== HCFC1 – Host cell factor C1 in Sus scrofa ==

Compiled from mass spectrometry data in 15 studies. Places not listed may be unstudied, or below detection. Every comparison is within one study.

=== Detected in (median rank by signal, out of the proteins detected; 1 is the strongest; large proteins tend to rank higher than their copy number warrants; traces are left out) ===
peripheral blood mononuclear cells	#350 of 2800 (1 study)
granulosa cells	#480 of 3700 (2 studies, 240 to 710)
airway leukocytes	#600 of 2400 (1 study)
longissimus dorsi muscle	#1100 of 5100 (1 study)
pancreatic ductal organoids	#1600 of 8300 (1 study)
anterior pituitary cells	#1400 of 6400 (1 study)
right atrium	#1400 of 5200 (1 study)
lung	#610 of 920 (1 study)
left atrium	#1500 of 5200 (1 study)
lung	#1300 of 4200 (2 studies, 870 to 1800)
left ventricle	#1500 of 5000 (1 study)
lung lower lobe	#1200 of 3200 (1 study)
right ventricle	#1500 of 5000 (1 study)
pancreas	#1800 of 6500 (2 studies, 1700 to 1800)
lung upper lobe	#1200 of 2900 (1 study)
cerebral cortex	#2300 of 4600 (1 study)
skeletal muscle	#2000 of 3000 (1 study)
caudate nucleus	#2900 of 5100 (1 study)